== Rattus norvegicus Mettl26 Methyltransferase-like 26 [Q497C3] ==

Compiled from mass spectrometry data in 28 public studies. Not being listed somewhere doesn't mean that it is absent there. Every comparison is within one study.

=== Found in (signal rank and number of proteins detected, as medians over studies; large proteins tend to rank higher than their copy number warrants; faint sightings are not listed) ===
kidney [rank 1900 of 5100 (5 studies, 1600 to 2600)]
INS-1E cells [rank 3000 of 10000 (1 study)]
kidney tubules [rank 2300 of 5900 (1 study)]
PC12 cells [rank 1900 of 3900 (1 study)]
primary hepatocytes [rank 1500 of 2200 (1 study)]
liver [rank 1900 of 3600 (8 studies, middle half 1700 to 2100)]
NR8383 cells [rank 2600 of 6000 (1 study)]
thymus [rank 2200 of 3800 (1 study)]
spinal cord [rank 2800 of 6000 (2 studies, 2400 to 3200)]
INS-1 cells [rank 2600 of 5000 (1 study)]
cultured neuronal cells [rank 3000 of 6300 (1 study)]
neurointermediate lobe of pituitary [rank 3300 of 7400 (2 studies, 3100 to 3500)]
glomerulus [rank 3300 of 6200 (1 study)]
testis [rank 3300 of 5600 (1 study)]
right atrium [rank 3400 of 5700 (1 study)]
left ventricle [rank 3600 of 5400 (1 study)]
lung [rank 4500 of 7600 (2 studies, 3500 to 5600)]

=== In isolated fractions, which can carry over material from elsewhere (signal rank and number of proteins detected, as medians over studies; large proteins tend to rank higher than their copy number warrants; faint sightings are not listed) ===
INS-1E cells, cytoplasm [rank 1500 of 6800 (1 study)]

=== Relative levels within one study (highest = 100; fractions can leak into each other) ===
kidney 100, testis 39, lung 33
fractions of INS-1E cells: cytoplasm 100, whole 36, nucleus 3, membranes 2

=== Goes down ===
angiotumoroid (tumor cells plus microvascular fragments) vs microvascular fragment spheroid [angiotumoroids of primary rat breast tumor cells co-cultured with adipose-derived microvascular fragments in low-attachment culture vs spheroids of rat adipose-derived microvascular fragments grown in low-attachment culture]: 1.7-fold (n=4)
bile acid diet (1% w/w, 10 days) vs control diet [colonic epithelial cells isolated from male Wistar Munich rats]: 1.4-fold (n=5)
ATG5 knockout vs wild type [rat PC12 cells (total cell lysate)]: 1.6-fold (n=3)

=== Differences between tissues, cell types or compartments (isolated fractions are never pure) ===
cytoplasm vs total lysate [Rattus norvegicus INS-1E cells]: 2.2-fold higher (n=3)
membrane fraction vs total lysate [Rattus norvegicus INS-1E cells]: 18-fold lower (n=3)
nucleus vs total lysate [Rattus norvegicus INS-1E cells]: 12-fold lower (n=3)
kidney vs lung [Rattus norvegicus]: 5.9-fold higher (n=8, technical repeats)
tubules vs glomeruli, after ex vivo perifusion [Rattus norvegicus]: 2.2-fold higher (n=3)
lung vs kidney [Rattus norvegicus]: 3.2-fold lower (n=4)
testis vs kidney [Rattus norvegicus]: 2.4-fold lower (n=4)